Title: Mouse spleen metabolites after 10 Gy total-body irradiation in iron-loaded animals (positive-mode LC-MS)

Iron overload resembling that of chronically transfused patients was produced in mice by retro-orbital iron dextran infusions totalling 50 mg iron. The animals were then exposed to 10 Gy of cesium-137 radiation split into two doses, or left unirradiated. Spleens were taken four days later for polar metabolite extraction and LC-MS.

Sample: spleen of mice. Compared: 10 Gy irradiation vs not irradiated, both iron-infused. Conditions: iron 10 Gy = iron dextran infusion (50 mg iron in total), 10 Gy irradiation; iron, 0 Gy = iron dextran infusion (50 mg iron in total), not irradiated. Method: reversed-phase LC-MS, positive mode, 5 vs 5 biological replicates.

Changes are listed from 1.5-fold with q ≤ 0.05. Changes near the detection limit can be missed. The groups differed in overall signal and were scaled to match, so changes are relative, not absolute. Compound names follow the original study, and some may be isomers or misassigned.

Of 100 compounds compared, 26 were higher and 18 lower in “iron 10 Gy” than in “iron, 0 Gy”.

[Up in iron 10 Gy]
Compound,Factor,q
Cystine,4.4-fold,0.0009
CMP,3.3-fold,0.001
Putrescine,3.1-fold,2e-05
CAR 5:0,2.6-fold,0.0009
Pantetheine 4'-phosphate,2.5-fold,0.007
Cystathionine,2.3-fold,0.0008
gamma-Glutamylglutamine,2.3-fold,0.009
ADMA,2.1-fold,0.01
Kynurenine,2-fold,0.005
Creatine,2-fold,0.0001
Indolepyruvic acid,2-fold,0.0002
Cysteine,1.9-fold,0.03
Argininosuccinic acid,1.9-fold,0.004
Arginine,1.8-fold,0.0002
Spermidine,1.8-fold,0.02
Indole,1.8-fold,0.0007
Pantetheine,1.7-fold,0.0009
Phenylalanine,1.7-fold,0.0006
Tryptophan,1.7-fold,0.0005
Asparagine,1.6-fold,0.001
Indole-3-acetic acid,1.6-fold,0.0004
Inosine,1.6-fold,0.04
Isoleucine,1.6-fold,0.002
Tyrosine,1.6-fold,0.001
Serine,1.5-fold,0.001
gamma-Glutamylalanine,1.5-fold,0.002

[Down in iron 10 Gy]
Metabolite,Factor,q
CMP-N-acetylneuraminic acid,14-fold,6e-07
Glutathione disulfide,6.4-fold,7e-06
AMP,4.2-fold,2e-05
Adenosine,3.5-fold,0.0001
Dimethylglycine,3-fold,0.0002
Adenine,2.9-fold,4e-05
5'-Methylthioadenosine,2.8-fold,4e-05
Glutathione,2.7-fold,0.0004
Aspartic acid,2.6-fold,2e-05
Dopamine,2.5-fold,0.0002
CAR 4:0,2.4-fold,0.0003
CAR 6:0,2.4-fold,0.0001
Kynurenic acid,2.1-fold,0.0001
Carnitine,2.1-fold,0.0002
Anthranilic acid,2-fold,0.0002
Cysteinylglycine,1.9-fold,0.001
CAR 2:0,1.9-fold,0.0002
Glutamic acid,1.9-fold,0.0002

Cystine, putrescine and spermidine increased, while CMP-N-acetylneuraminic acid, the activated sialic acid donor, decreased by more than tenfold. Glutathione disulfide and glutathione fell, as did AMP, adenosine, adenine and 5'-methylthioadenosine. Lethal irradiation depletes splenic lymphocytes, so cell composition shifts likely contribute.